## tng – Serine/threonine-protein phosphatase, Neurospora crassa [Q1K5B6]

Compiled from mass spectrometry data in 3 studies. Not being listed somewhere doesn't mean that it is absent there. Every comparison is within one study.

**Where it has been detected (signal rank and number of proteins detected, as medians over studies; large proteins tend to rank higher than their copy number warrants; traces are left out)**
  conidia; no. 1400 of 3600 (1 study)
  mycelium; no. 1600 of 3600 (1 study)
  cultured cells; no. 2100 of 3200 (2 studies, 1900 to 2300)